## Penicillin-binding protein 2B (pbpB) in Bacillus subtilis

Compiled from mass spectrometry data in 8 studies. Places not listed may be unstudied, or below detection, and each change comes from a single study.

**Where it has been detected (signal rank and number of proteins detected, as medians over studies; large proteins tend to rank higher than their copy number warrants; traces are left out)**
• pellicle biofilm; rank 930 of 2500 (1 study)
• cultured cells; rank 950 of 1700 (6 studies, 680 to 1200)

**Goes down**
• subtilin-induced IsaA production (2 h) vs non-induced [crude membrane fraction of Bacillus subtilis 168 carrying pRAG3::isaA grown in LB medium]: quantified only in non-induced (n=3)
• 3% ethanol (60 min) vs untreated [Bacillus subtilis PY79 wild-type cells]: 1.8x (n=3)
• 3% ethanol (60 min) vs untreated, in stressosome deletion strain [Bacillus subtilis PY79 cells with clean deletion of rsbRA-rsbS and all other stressosome components]: 2x (n=3)
• 3% ethanol (60 min) vs untreated, in rsbRA/rsbS stop-codon strain [Bacillus subtilis PY79 cells with stop codons in rsbRA and rsbS and deletion of other stressosome components]: 1.9x (n=3)
• 32 h vs 8 h of biofilm growth [pellicle biofilm of Bacillus subtilis NCIB 3610]: 1.6x (n=3)